Caenorhabditis elegans CELE_F23D12.11 GLOBIN domain-containing protein

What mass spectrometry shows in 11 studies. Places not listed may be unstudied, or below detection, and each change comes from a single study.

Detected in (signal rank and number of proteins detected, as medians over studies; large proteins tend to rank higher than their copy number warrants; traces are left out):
- whole body [no. 1800 of 5100 (3 studies, 810 to 3000)]
- whole organism [no. 2000 of 4800 (4 studies, 1500 to 2600)]
- gonad [no. 1700 of 2500 (1 study)]
- young adult [no. 2900 of 4900 (1 study)]
- whole animal [no. 2900 of 4300 (1 study)]

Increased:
- tif-1A RNAi vs control RNAi at adult day 12 [whole adult Caenorhabditis elegans worms fed E. coli HT115]: 1.8× (n=5)

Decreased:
- day 6 vs day 0, wild type [insoluble protein aggregates from Caenorhabditis elegans]: quantified only in wt D0 (n=3)
- ncl-1 RNAi vs control RNAi at adult day 6 [whole adult Caenorhabditis elegans worms fed E. coli HT115]: 2.8× (n=5)
- ncl-1 RNAi vs control RNAi at adult day 12 [whole adult Caenorhabditis elegans worms fed E. coli HT115]: 2.3× (n=5)
- vhl-1(ok161) mutant vs wild type [young adult Caenorhabditis elegans worms]: 6× (n=3)